# Protein composition of unstimulated whole saliva from healthy human donors (1 to 262 of 787)

Unstimulated whole saliva was collected by passive drooling from healthy people, kept on ice with protease inhibitors, and cleared of cells and debris by centrifugation before digestion and data-independent mass spectrometry. These donors served as the healthy reference group in a study looking for salivary markers of oral squamous cell carcinoma and pre-malignant oral lesions.

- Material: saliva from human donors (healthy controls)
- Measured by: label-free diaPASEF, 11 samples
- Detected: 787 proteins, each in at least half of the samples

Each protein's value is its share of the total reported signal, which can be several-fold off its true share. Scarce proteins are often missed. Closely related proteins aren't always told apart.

| Gene name | Name | Amount (%) | Seen in |
| --- | --- | --- | --- |
| IGHA1 | Immunoglobulin heavy constant alpha 1 | 7.3 | 11/11 |
| AMY2A/AMY1B/AMY1C/… | Pancreatic alpha-amylase | 5.1 | 11/11 |
| AMY1B/AMY1C/AMY1A | Alpha-amylase 1B | 4.6 | 11/11 |
| PIGR | Polymeric immunoglobulin receptor | 3.9 | 11/11 |
| JCHAIN | Immunoglobulin J chain | 3.7 | 11/11 |
| LYZ | Lysozyme C | 3.2 | 11/11 |
| IGHA2 | Immunoglobulin heavy constant alpha 2 | 3.1 | 11/11 |
| ALB | Albumin | 3 | 11/11 |
| IGLC3 | Immunoglobulin lambda constant 3 | 2.6 | 11/11 |
| CST4 | Cystatin-S | 2.5 | 11/11 |
| KLK1 | Kallikrein-1 | 2.2 | 11/11 |
| LCN1 | Lipocalin-1 | 1.9 | 11/11 |
| IGHG1/IGHG2 | Immunoglobulin heavy constant gamma 1 | 1.9 | 11/11 |
| IGKC | Immunoglobulin kappa constant | 1.8 | 11/11 |
| MUC5B | Mucin-5B | 1.7 | 11/11 |
| IGHG2 | Immunoglobulin heavy constant gamma 2 | 1.6 | 11/11 |
| AZGP1 | Zinc-alpha-2-glycoprotein | 1.3 | 11/11 |
| ACTB/ACTG1 | Actin, cytoplasmic 1 | 1.3 | 11/11 |
| PIP | Prolactin-inducible protein | 1.3 | 11/11 |
| DMBT1 | Scavenger receptor cysteine-rich domain-containing protein DMBT1 | 1.2 | 11/11 |
| PRH1 | Salivary acidic proline-rich phosphoprotein 1/2 | 1.2 | 11/11 |
| CST2 | Cystatin-SA | 1.1 | 11/11 |
| DEFA1/DEFA3 | Neutrophil defensin 1 | 1.1 | 11/11 |
| LTF | Lactotransferrin | 1.1 | 11/11 |
| ZG16B | Pancreatic adenocarcinoma up-regulated factor | 0.94 | 11/11 |
| CSTB | Cystatin-B | 0.89 | 11/11 |
| IGKV3-15/IGKV3-7/IGKV3D-7 | Immunoglobulin kappa variable 3-15 | 0.89 | 11/11 |
| GAPDH | Glyceraldehyde-3-phosphate dehydrogenase | 0.88 | 11/11 |
| MUC7 | Mucin-7 | 0.83 | 11/11 |
| IGKV3-11/IGKV3D-11 | Immunoglobulin kappa variable 3-11 | 0.79 | 11/11 |
| S100A8 | Protein S100-A8 | 0.66 | 11/11 |
| CST5 | Cystatin-D | 0.62 | 11/11 |
| IGKV3-20 | Immunoglobulin kappa variable 3-20 | 0.61 | 11/11 |
| PFN1 | Profilin-1 | 0.51 | 11/11 |
| ACTBL2 | Beta-actin-like protein 2 | 0.5 | 11/11 |
| TF | Serotransferrin | 0.5 | 11/11 |
| HP | Haptoglobin | 0.49 | 11/11 |
| LEG1 | Protein LEG1 homolog | 0.49 | 11/11 |
| CSTA | Cystatin-A | 0.44 | 11/11 |
| CRISP3 | Cysteine-rich secretory protein 3 | 0.44 | 11/11 |
| BPIFA2 | BPI fold-containing family A member 2 | 0.42 | 11/11 |
| LPO | Lactoperoxidase | 0.41 | 11/11 |
| IGKV2D-28/IGKV2D-40/IGKV2-28/… | Immunoglobulin kappa variable 2D-28 | 0.41 | 11/11 |
| IGKV2-30 | Immunoglobulin kappa variable 2-30 | 0.41 | 11/11 |
| LCN2 | Neutrophil gelatinase-associated lipocalin | 0.41 | 11/11 |
| S100A9 | Protein S100-A9 | 0.4 | 11/11 |
| IGHM | Immunoglobulin heavy constant mu | 0.4 | 11/11 |
| PRR4 | Proline-rich protein 4 | 0.4 | 10/11 |
| PRTN3 | Myeloblastin | 0.39 | 11/11 |
| SLPI | Antileukoproteinase | 0.36 | 11/11 |
| H2AC11/H2AC7/H2AC20/… | Histone H2A type 1 | 0.33 | 10/11 |
| PGD | 6-phosphogluconate dehydrogenase, decarboxylating | 0.33 | 11/11 |
| SPRR3 | Small proline-rich protein 3 | 0.32 | 11/11 |
| CST3 | Cystatin-C | 0.28 | 11/11 |
| IGKV4-1 | Immunoglobulin kappa variable 4-1 | 0.26 | 11/11 |
| KRT13/KRT15/KRT12 | Keratin, type I cytoskeletal 13 | 0.26 | 11/11 |
| BPIFB2 | BPI fold-containing family B member 2 | 0.26 | 11/11 |
| PRR27 | Proline-rich protein 27 | 0.24 | 11/11 |
| HBA1 | Hemoglobin subunit alpha | 0.24 | 11/11 |
| ENO1 | Alpha-enolase | 0.22 | 11/11 |
| PRB1 | Basic salivary proline-rich protein 1 | 0.21 | 10/11 |
| IGHV1-2/IGHV1-18 | Immunoglobulin heavy variable 1-2 | 0.21 | 11/11 |
| IGHV3-7 | Immunoglobulin heavy variable 3-7 | 0.21 | 11/11 |
| IGHV3-15 | Immunoglobulin heavy variable 3-15 | 0.2 | 11/11 |
| SMR3B | Submaxillary gland androgen-regulated protein 3B | 0.2 | 11/11 |
| KRT75/KRT6A/KRT6C | Keratin, type II cytoskeletal 75 | 0.2 | 11/11 |
| H2BC12/H2BC11/H2BC17/… | Histone H2B type 1-K | 0.19 | 11/11 |
| KRT14 | Keratin, type I cytoskeletal 14 | 0.18 | 11/11 |
| ELANE | Neutrophil elastase | 0.18 | 11/11 |
| SERPINB1 | Leukocyte elastase inhibitor | 0.18 | 11/11 |
| FGB | Fibrinogen beta chain | 0.18 | 11/11 |
| LCP1 | Plastin-2 | 0.17 | 11/11 |
| TTR | Transthyretin | 0.17 | 11/11 |
| KRT6B/KRT1 | Keratin, type II cytoskeletal 6B | 0.17 | 11/11 |
| FGG | Fibrinogen gamma chain | 0.16 | 11/11 |
| PRB3 | Basic salivary proline-rich protein 3 | 0.16 | 10/11 |
| S100A6 | Protein S100-A6 | 0.16 | 11/11 |
| A2M | Alpha-2-macroglobulin | 0.15 | 11/11 |
| TKT | Transketolase | 0.15 | 11/11 |
| GSN | Gelsolin | 0.15 | 11/11 |
| ALDOA | Fructose-bisphosphate aldolase A | 0.15 | 11/11 |
| IGLV7-46 | Immunoglobulin lambda variable 7-46 | 0.15 | 11/11 |
| TFF3 | Trefoil factor 3 | 0.15 | 11/11 |
| TALDO1 | Transaldolase | 0.15 | 11/11 |
| HSPA8/HSPA2 | Heat shock cognate 71 kDa protein | 0.15 | 11/11 |
| H4C1 | Histone H4 | 0.15 | 11/11 |
| MPO | Myeloperoxidase | 0.15 | 11/11 |
| H1-4/H1-3/H1-2 | Histone H1.4 | 0.15 | 11/11 |
| PKM | Pyruvate kinase PKM | 0.14 | 11/11 |
| IGKV1-5 | Immunoglobulin kappa variable 1-5 | 0.14 | 11/11 |
| LDHA | L-lactate dehydrogenase A chain | 0.14 | 11/11 |
| PPIA | Peptidyl-prolyl cis-trans isomerase A | 0.14 | 11/11 |
| S100P | Protein S100-P | 0.14 | 11/11 |
| LGALS3BP | Galectin-3-binding protein | 0.14 | 11/11 |
| C3 | Complement C3 | 0.14 | 11/11 |
| KRT10 | Keratin, type I cytoskeletal 10 | 0.14 | 11/11 |
| TXN | Thioredoxin | 0.14 | 11/11 |
| MMP9 | Matrix metalloproteinase-9 | 0.13 | 11/11 |
| KRT4/KRT71/KRT73 | Keratin, type II cytoskeletal 4 | 0.13 | 10/11 |
| S100A7 | Protein S100-A7 | 0.13 | 11/11 |
| TPI1 | Triosephosphate isomerase | 0.13 | 11/11 |
| TIMP1 | Metalloproteinase inhibitor 1 | 0.13 | 11/11 |
| IGKV2D-24/IGKV2-24 | Probable non-functional immunoglobulin kappa variable 2D-24 | 0.13 | 11/11 |
| TMSB4X | Thymosin beta-4 | 0.13 | 11/11 |
| SPRR1B/SPRR1A | Cornifin-B | 0.13 | 11/11 |
| B2M | Beta-2-microglobulin | 0.12 | 11/11 |
| GSTP1 | Glutathione S-transferase P | 0.11 | 11/11 |
| A2ML1 | Alpha-2-macroglobulin-like protein 1 | 0.11 | 11/11 |
| IGHG3 | Immunoglobulin heavy constant gamma 3 | 0.11 | 11/11 |
| HPX | Hemopexin | 0.11 | 11/11 |
| CORO1A | Coronin-1A | 0.11 | 11/11 |
| ANXA1 | Annexin A1 | 0.11 | 11/11 |
| ARHGDIB | Rho GDP-dissociation inhibitor 2 | 0.11 | 11/11 |
| PRB4 | Basic salivary proline-rich protein 4 | 0.11 | 10/11 |
| APOA1 | Apolipoprotein A-I | 0.1 | 11/11 |
| IGHV3-23/IGHV3-30/IGHV3-33/… | Immunoglobulin heavy variable 3-23 | 0.1 | 11/11 |
| CTSG | Cathepsin G | 0.1 | 11/11 |
| HSPA1A/HSPA1B/HSPA1L | Heat shock 70 kDa protein 1A | 0.1 | 11/11 |
| MAT2B | Methionine adenosyltransferase 2 subunit beta | 0.097 | 9/11 |
| S100A4 | Protein S100-A4 | 0.095 | 11/11 |
| TPM3 | Tropomyosin alpha-3 chain | 0.095 | 11/11 |
| MSN | Moesin | 0.094 | 11/11 |
| KRT5 | Keratin, type II cytoskeletal 5 | 0.093 | 11/11 |
| YWHAZ | 14-3-3 protein zeta/delta | 0.093 | 11/11 |
| P0DOX3 | Immunoglobulin delta heavy chain | 0.092 | 11/11 |
| CAT | Catalase | 0.09 | 11/11 |
| TGM3 | Protein-glutamine gamma-glutamyltransferase E | 0.089 | 11/11 |
| TCN1 | Transcobalamin-1 | 0.089 | 11/11 |
| IGLV1-47 | Immunoglobulin lambda variable 1-47 | 0.088 | 11/11 |
| UBB/UBC/RPS27A/… | Polyubiquitin-B | 0.088 | 11/11 |
| GDI2 | Rab GDP dissociation inhibitor beta | 0.088 | 11/11 |
| FGA | Fibrinogen alpha chain | 0.087 | 11/11 |
| PRB2 | Basic salivary proline-rich protein 2 | 0.087 | 10/11 |
| KRT9 | Keratin, type I cytoskeletal 9 | 0.086 | 11/11 |
| P0DOX7 | Immunoglobulin kappa light chain | 0.084 | 11/11 |
| IGLV8-61 | Immunoglobulin lambda variable 8-61 | 0.084 | 10/11 |
| DBI | Acyl-CoA-binding protein | 0.084 | 11/11 |
| CLU | Clusterin | 0.083 | 11/11 |
| MIF | Macrophage migration inhibitory factor | 0.083 | 11/11 |
| FABP5 | Fatty acid-binding protein 5 | 0.082 | 11/11 |
| IGHG4 | Immunoglobulin heavy constant gamma 4 | 0.082 | 11/11 |
| IGLV3-21 | Immunoglobulin lambda variable 3-21 | 0.081 | 11/11 |
| IL1RN | Interleukin-1 receptor antagonist protein | 0.081 | 11/11 |
| GPI | Glucose-6-phosphate isomerase | 0.081 | 11/11 |
| CTSD | Cathepsin D | 0.08 | 11/11 |
| ORM2 | Alpha-1-acid glycoprotein 2 | 0.079 | 11/11 |
| ARHGDIA | Rho GDP-dissociation inhibitor 1 | 0.078 | 11/11 |
| AZU1 | Azurocidin | 0.078 | 11/11 |
| PSAP | Prosaposin | 0.077 | 11/11 |
| CHI3L2 | Chitinase-3-like protein 2 | 0.076 | 11/11 |
| ACTN4 | Alpha-actinin-4 | 0.075 | 11/11 |
| P0DOX2 | Immunoglobulin alpha-2 heavy chain | 0.075 | 11/11 |
| LRG1 | Leucine-rich alpha-2-glycoprotein | 0.075 | 11/11 |
| SBSN | Suprabasin | 0.074 | 11/11 |
| SERPINA1 | Alpha-1-antitrypsin | 0.072 | 11/11 |
| PGK1 | Phosphoglycerate kinase 1 | 0.071 | 11/11 |
| ANPEP | Aminopeptidase N | 0.069 | 11/11 |
| H1-5 | Histone H1.5 | 0.067 | 11/11 |
| PRDX1 | Peroxiredoxin-1 | 0.067 | 11/11 |
| C4A/C4B | Complement C4-A | 0.066 | 11/11 |
| KRT77 | Keratin, type II cytoskeletal 1b | 0.065 | 8/11 |
| CRNN | Cornulin | 0.062 | 11/11 |
| P0DOX5 | Immunoglobulin gamma-1 heavy chain | 0.06 | 11/11 |
| ORM1 | Alpha-1-acid glycoprotein 1 | 0.06 | 11/11 |
| DSC2 | Desmocollin-2 | 0.059 | 11/11 |
| CAMP | Cathelicidin antimicrobial peptide | 0.059 | 11/11 |
| CALM1/CALM2/CALM3 | Calmodulin-1 | 0.059 | 11/11 |
| IGLV1-51 | Immunoglobulin lambda variable 1-51 | 0.058 | 11/11 |
| BPIFB1 | BPI fold-containing family B member 1 | 0.058 | 11/11 |
| IGKV3D-15 | Immunoglobulin kappa variable 3D-15 | 0.058 | 11/11 |
| KRT2 | Keratin, type II cytoskeletal 2 epidermal | 0.057 | 11/11 |
| DSG3 | Desmoglein-3 | 0.054 | 11/11 |
| LTA4H | Leukotriene A-4 hydrolase | 0.053 | 11/11 |
| ACTA2/ACTG2/ACTC1/… | Actin, aortic smooth muscle | 0.053 | 11/11 |
| SPINK5 | Serine protease inhibitor Kazal-type 5 | 0.052 | 11/11 |
| EEF1A1/EEF1A1P5 | Elongation factor 1-alpha 1 | 0.052 | 11/11 |
| VAT1 | Synaptic vesicle membrane protein VAT-1 homolog | 0.051 | 11/11 |
| P4HB | Protein disulfide-isomerase | 0.051 | 11/11 |
| CALML3 | Calmodulin-like protein 3 | 0.051 | 11/11 |
| VTN | Vitronectin | 0.051 | 11/11 |
| LYPD3 | Ly6/PLAUR domain-containing protein 3 | 0.05 | 11/11 |
| MDH1 | Malate dehydrogenase, cytoplasmic | 0.05 | 11/11 |
| FCGBP | IgGFc-binding protein | 0.049 | 11/11 |
| SH3BGRL3 | SH3 domain-binding glutamic acid-rich-like protein 3 | 0.049 | 11/11 |
| BASP1 | Brain acid soluble protein 1 | 0.048 | 11/11 |
| PPIB | Peptidyl-prolyl cis-trans isomerase B | 0.048 | 11/11 |
| FAM3B | Protein FAM3B | 0.047 | 11/11 |
| SERPINB3 | Serpin B3 | 0.046 | 11/11 |
| RHOC/RHOA | Rho-related GTP-binding protein RhoC | 0.046 | 11/11 |
| A1BG | Alpha-1B-glycoprotein | 0.046 | 11/11 |
| CTSB | Cathepsin B | 0.046 | 11/11 |
| CAPZA1 | F-actin-capping protein subunit alpha-1 | 0.045 | 11/11 |
| PRDX5 | Peroxiredoxin-5, mitochondrial | 0.045 | 11/11 |
| CA6 | Carbonic anhydrase 6 | 0.045 | 11/11 |
| RAC2/RAC3/RAC1 | Ras-related C3 botulinum toxin substrate 2 | 0.045 | 11/11 |
| IGHV3-35 | Probable non-functional immunoglobulin heavy variable 3-35 | 0.044 | 11/11 |
| IGHV6-1 | Immunoglobulin heavy variable 6-1 | 0.044 | 11/11 |
| G6PD | Glucose-6-phosphate 1-dehydrogenase | 0.043 | 11/11 |
| H3C1/H3-3A/H3-4/… | Histone H3.1 | 0.043 | 11/11 |
| PRDX6 | Peroxiredoxin-6 | 0.043 | 11/11 |
| CFL1/CFL2 | Cofilin-1 | 0.043 | 11/11 |
| GSTO1 | Glutathione S-transferase omega-1 | 0.043 | 11/11 |
| PLTP | Phospholipid transfer protein | 0.043 | 11/11 |
| CAP1 | Adenylyl cyclase-associated protein 1 | 0.043 | 11/11 |
| CEACAM5 | Cell adhesion molecule CEACAM5 | 0.043 | 11/11 |
| SRCAP | Helicase SRCAP | 0.042 | 11/11 |
| LGR5 | Leucine-rich repeat-containing G-protein coupled receptor 5 | 0.042 | 9/11 |
| SERPINB5 | Serpin B5 | 0.042 | 11/11 |
| CFB | Complement factor B | 0.041 | 11/11 |
| CD9 | CD9 antigen | 0.041 | 11/11 |
| IGHV3-72 | Immunoglobulin heavy variable 3-72 | 0.04 | 11/11 |
| WDR1 | WD repeat-containing protein 1 | 0.039 | 11/11 |
| CAPG | Macrophage-capping protein | 0.039 | 11/11 |
| SPRR2A | Small proline-rich protein 2A | 0.039 | 11/11 |
| GOLM1 | Golgi membrane protein 1 | 0.039 | 11/11 |
| GC | Vitamin D-binding protein | 0.039 | 11/11 |
| VCP | Transitional endoplasmic reticulum ATPase | 0.037 | 11/11 |
| SFN | 14-3-3 protein sigma | 0.037 | 11/11 |
| IGLV3-19 | Immunoglobulin lambda variable 3-19 | 0.037 | 11/11 |
| WFDC2 | WAP four-disulfide core domain protein 2 | 0.036 | 11/11 |
| ALDOC | Fructose-bisphosphate aldolase C | 0.036 | 10/11 |
| NAMPT | Nicotinamide phosphoribosyltransferase | 0.036 | 11/11 |
| MYL6 | Myosin light polypeptide 6 | 0.036 | 11/11 |
| NUCB2 | Nucleobindin-2 | 0.036 | 11/11 |
| MMP8 | Neutrophil collagenase | 0.035 | 11/11 |
| PEBP1 | Phosphatidylethanolamine-binding protein 1 | 0.035 | 11/11 |
| ADSS2 | Adenylosuccinate synthetase isozyme 2 | 0.034 | 11/11 |
| IGLV3-16/IGLV3-10 | Immunoglobulin lambda variable 3-16 | 0.034 | 11/11 |
| NME1/NME2/NME2P1 | Nucleoside diphosphate kinase A | 0.034 | 11/11 |
| SERPING1 | Plasma protease C1 inhibitor | 0.033 | 11/11 |
| CALML5 | Calmodulin-like protein 5 | 0.033 | 11/11 |
| LACRT | Extracellular glycoprotein lacritin | 0.033 | 10/11 |
| IGHV4-39/IGHV4-59/IGHV4-34/… | Immunoglobulin heavy variable 4-39 | 0.033 | 11/11 |
| CES2 | Cocaine esterase | 0.033 | 11/11 |
| ARPC5 | Actin-related protein 2/3 complex subunit 5 | 0.033 | 11/11 |
| HEXB | Beta-hexosaminidase subunit beta | 0.033 | 11/11 |
| CALR | Calreticulin | 0.033 | 11/11 |
| LDHB | L-lactate dehydrogenase B chain | 0.032 | 11/11 |
| PGAM1 | Phosphoglycerate mutase 1 | 0.032 | 11/11 |
| ARPC1B | Actin-related protein 2/3 complex subunit 1B | 0.031 | 11/11 |
| SERPINA3 | Alpha-1-antichymotrypsin | 0.031 | 11/11 |
| S100A12 | Protein S100-A12 | 0.031 | 10/11 |
| S100A11 | Protein S100-A11 | 0.031 | 11/11 |
| BPI | Bactericidal permeability-increasing protein | 0.031 | 10/11 |
| DCD | Dermcidin | 0.031 | 11/11 |
| COTL1 | Coactosin-like protein | 0.03 | 11/11 |
| RAB1A/RAB1B/RAB1C | Ras-related protein Rab-1A | 0.03 | 11/11 |
| RAB7A | Ras-related protein Rab-7a | 0.03 | 11/11 |
| GNAI2/GNAI3/GNAO1/… | Guanine nucleotide-binding protein G(i) subunit alpha-2 | 0.03 | 11/11 |
| HSP90AA1/HSP90AB1/HSP90AA2P/… | Heat shock protein HSP 90-alpha | 0.03 | 11/11 |
| LGALS3 | Galectin-3 | 0.03 | 11/11 |
| DSG1 | Desmoglein-1 | 0.03 | 11/11 |
| HSP90AB1 | Heat shock protein HSP 90-beta | 0.03 | 11/11 |
| IGHV3-9/IGHV3-43D | Immunoglobulin heavy variable 3-9 | 0.03 | 11/11 |
| PRKCSH | Glucosidase 2 subunit beta | 0.03 | 11/11 |
| HSPA5 | Endoplasmic reticulum chaperone BiP | 0.03 | 11/11 |
| PYGL/PYGB/PYGM | Glycogen phosphorylase, liver form | 0.029 | 11/11 |
| CLIC1 | Chloride intracellular channel protein 1 | 0.029 | 11/11 |
| HSPA1L | Heat shock 70 kDa protein 1-like | 0.029 | 11/11 |
| APOB | Apolipoprotein B-100 | 0.028 | 11/11 |
| IGLV2-11/IGLV2-8 | Immunoglobulin lambda variable 2-11 | 0.028 | 11/11 |
| VCL | Vinculin | 0.028 | 11/11 |

Secretory immunoglobulin A (IGHA1, IGHA2, J chain and the polymeric immunoglobulin receptor), salivary amylase, lysozyme and the S-type cystatins lead the list, as expected for the output of the salivary glands. Serum proteins such as albumin, transferrin and haptoglobin, and neutrophil proteins such as defensins, S100A8/A9 and myeloblastin, come from gingival crevicular fluid and oral leukocytes. Epithelial proteins such as cystatin-A, cystatin-B and oral keratin reflect shed mucosal cells.